## Polar metabolites in mouse bone marrow-derived macrophages after β-glucan training and LPS restimulation versus naive cells

Bone marrow monocytes from C57BL/6 mice were differentiated into macrophages over six days with M-CSF. Trained cells received β-glucan on day 0, a fungal cell-wall polysaccharide sensed mainly by Dectin-1, had their medium changed on day 3, and were restimulated with 10 ng/ml LPS for 6 h on day 6. Naive cells were left unstimulated throughout. β-glucan induces trained immunity, a lasting metabolic and epigenetic reprogramming that strengthens the cytokine response to a later, unrelated stimulus; a targeted panel of 23 polar metabolites was measured.

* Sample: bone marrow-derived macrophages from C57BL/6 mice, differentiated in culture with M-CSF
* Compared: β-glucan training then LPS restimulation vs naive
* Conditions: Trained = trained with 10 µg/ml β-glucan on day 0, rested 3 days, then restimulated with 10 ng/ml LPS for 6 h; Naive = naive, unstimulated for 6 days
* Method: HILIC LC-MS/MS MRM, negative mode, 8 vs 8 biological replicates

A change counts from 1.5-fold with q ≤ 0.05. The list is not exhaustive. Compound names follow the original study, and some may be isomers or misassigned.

Of 23 compounds tested, 6 were higher and 5 lower in “Trained” than in “Naive”.

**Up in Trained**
* Itaconic acid — 26x, 8/8 agree
* 5'-Methylthioadenosine — 2.7x, 8/8 agree
* Adenine — 2.2x, 8/8 agree
* Uridine — 2.1x, 8/8 agree
* Adenosine — 2x, 8/8 agree
* Uric acid — 1.8x, 8/8 agree

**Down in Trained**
* Aspartic acid — 2x, 8/8 agree
* Methionine — 2x, 8/8 agree
* Arginine — 2x, 8/8 agree
* Tyrosine — 1.5x, 7/8 agree
* Asparagine — 1.5x, 8/8 agree

Itaconate, which activated macrophages make from cis-aconitate via the enzyme ACOD1 (IRG1), shows by far the largest increase. Purine and pyrimidine metabolites also rise (5'-methylthioadenosine, adenine, adenosine, uridine, uric acid), while aspartate, methionine, arginine, tyrosine and asparagine fall. Because the trained cells were also given LPS, this comparison combines the effect of training with the acute LPS response. The eight replicates per group appear to be paired repeat measurements of about four samples, so the number of independent samples is smaller than it seems.